Title: BT_2554 Putative DNA-binding protein, Bacteroides thetaiotaomicron

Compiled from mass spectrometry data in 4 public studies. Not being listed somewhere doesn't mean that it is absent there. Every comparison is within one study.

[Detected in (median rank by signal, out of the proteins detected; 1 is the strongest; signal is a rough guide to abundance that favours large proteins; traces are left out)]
• cultured cells; rank 750 of 1900 (4 studies, 470 to 850)
• cultured cells (Bacteroides thetaiotaomicron with Agathobacter rectalis); rank 820 of 2000 (1 study)

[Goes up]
• whole cells of Bacteroides thetaiotaomicron VPI-5482; BT1221 (G6PDH) deletion vs wild type: 1.8× (n=6)
• whole cells of Bacteroides thetaiotaomicron VPI-5482; rokA (glucokinase) deletion vs wild type: 2.2× (n=5)

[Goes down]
• whole cells of Bacteroides thetaiotaomicron VPI-5482; ppGpp0 in rokA deletion vs rokA deletion alone: 2.3× (n=5)